Bacteroides thetaiotaomicron rplX Large ribosomal subunit protein uL24

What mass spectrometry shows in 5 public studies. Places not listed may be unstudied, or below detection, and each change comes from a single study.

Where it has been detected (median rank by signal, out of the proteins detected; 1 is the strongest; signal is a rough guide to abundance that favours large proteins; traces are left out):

  cultured cells  no. 110 of 1900 (4 studies, 61 to 470)
  cultured cells (Bacteroides thetaiotaomicron with Agathobacter rectalis)  no. 150 of 2000 (1 study)

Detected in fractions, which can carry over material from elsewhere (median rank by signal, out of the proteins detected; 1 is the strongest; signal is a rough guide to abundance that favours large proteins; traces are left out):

  cultured cells, membranes  no. 170 of 3200 (1 study)

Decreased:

  Bacteroides thetaiotaomicron VPI-5482 cultures in minimal medium; egg-white protein vs glucose as sole carbon source: 1.9x (n=3)
  Bacteroides thetaiotaomicron VPI-5482 cultures in minimal medium; mucin vs glucose as sole carbon source: 1.7x (n=3)
  Bacteroides thetaiotaomicron VPI-5482 cultures in minimal medium; soy protein vs glucose as sole carbon source: 1.9x (n=3)